== phb2.S (Prohibitin) in Xenopus laevis ==

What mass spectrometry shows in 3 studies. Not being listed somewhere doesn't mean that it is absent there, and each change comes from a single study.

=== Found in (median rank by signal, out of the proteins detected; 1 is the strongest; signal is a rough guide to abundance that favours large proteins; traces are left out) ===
  animal cap blastomeres; rank 110 of 740 (1 study)
  D11 blastomere; rank 210 of 430 (1 study)
  oocytes; rank 1900 of 5100 (1 study)

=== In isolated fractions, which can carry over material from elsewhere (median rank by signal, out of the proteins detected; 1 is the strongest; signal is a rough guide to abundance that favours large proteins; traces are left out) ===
  D11 blastomere, aspirated subcellular portion; rank 97 of 1200 (1 study)